Title: PF3D7_0617600 (Stevor) in Plasmodium falciparum

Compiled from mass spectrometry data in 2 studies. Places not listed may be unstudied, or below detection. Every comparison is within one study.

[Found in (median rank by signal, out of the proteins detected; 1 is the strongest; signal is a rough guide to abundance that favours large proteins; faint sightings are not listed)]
  gametocytes: no. 2300 of 4300 (1 study)
  asexual blood stage (Plasmodium falciparum with Homo sapiens): no. 4000 of 5900 (1 study)

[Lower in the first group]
  Plasmodium falciparum parasites in cultured human red blood cells, whole cell lysate | GID1 knockout vs wild type | 1.6-fold (n=5)